Saccharomyces cerevisiae FBP26, Fructose-2,6-bisphosphatase

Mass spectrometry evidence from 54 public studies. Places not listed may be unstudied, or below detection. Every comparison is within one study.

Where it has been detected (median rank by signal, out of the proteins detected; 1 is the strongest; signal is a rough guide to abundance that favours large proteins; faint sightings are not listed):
* meiotic cells — #1300 of 2600 (1 study)
* cultured cells — #1900 of 3600 (44 studies, middle half 1500 to 2200)

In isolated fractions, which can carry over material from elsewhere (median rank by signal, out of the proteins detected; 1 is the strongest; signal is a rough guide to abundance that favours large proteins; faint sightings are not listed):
* cultured cells, chromatin — #1200 of 4600 (1 study)

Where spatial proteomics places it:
* cytosol — yeast cells

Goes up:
* tunicamycin (4 h) vs untreated [wild-type Saccharomyces cerevisiae cells grown in SCD medium]: 2.8x (n=4)
* rpn4 deletion vs wild type, both untreated [wild-type Saccharomyces cerevisiae cells grown in SCD medium]: 1.7x (n=4)
* tunicamycin (4 h) vs untreated, in rpn4 deletion cells [wild-type Saccharomyces cerevisiae cells grown in SCD medium]: 1.6x (n=4)
* nitrogen limitation (C/N 50) vs carbon limitation [Saccharomyces cerevisiae chemostat cultures at dilution rate 0.2 per hour]: 1.5x (n=2)
* ups1Δ vs wild type [Saccharomyces cerevisiae cells grown in synthetic complete glucose medium]: 1.6x (n=4)
* 37 °C for 60 min vs 25 °C, Hsf1-depleted Msn2/4-deleted cells [Saccharomyces cerevisiae cells]: 3x (n=3)
* 42 °C for 30 min vs 25 °C, Hsf1-depleted Msn2/4-deleted cells [Saccharomyces cerevisiae anchor-away strain cells]: 1.9x (n=3)
* 10 h vs 0 h in sporulation medium [diploid SK1 budding yeast cells]: 1.7x (n=3)
* 8 mM DTT (2 h) vs untreated [whole-cell homogenate of Saccharomyces cerevisiae (strain SSY122) cells grown in SCD medium]: 2x (n=3)
* 2 ug/ml tunicamycin (3 h) vs untreated [whole-cell homogenate of Saccharomyces cerevisiae (strain SSY122) cells grown in SCD medium]: 2.3x (n=3)
* ethanol vs glucose as carbon source, wild type [Saccharomyces cerevisiae cells]: 4.2x (n=4)

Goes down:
* psr1 psr2 double deletion vs wild type [Saccharomyces cerevisiae P1 strain colonies grown 4 days on GMA medium]: 1.5x (n=3)
* 2 h recovery vs YPE growth, wild type [Saccharomyces cerevisiae cells]: 1.5x (n=3)

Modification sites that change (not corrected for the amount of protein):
* S435 phosphorylation (P32604): 8 days of starvation vs exponential growth, both untreated [Saccharomyces cerevisiae cells grown in SD medium]: quantified only in day 8 untreated (n=3)
* S435 phosphorylation (P32604): starvation vs exponential growth [Saccharomyces cerevisiae BY4741 cells]: 29x higher (n=2)
* S446 phosphorylation (P32604): starvation vs exponential growth [Saccharomyces cerevisiae BY4741 cells]: 6.3x higher (n=2)
* T150 phosphorylation (P32604): rapamycin for 1 h vs untreated, in npr1 deletion cells [Saccharomyces cerevisiae cells grown in synthetic dextrose complete medium]: 1.6x higher (n=3)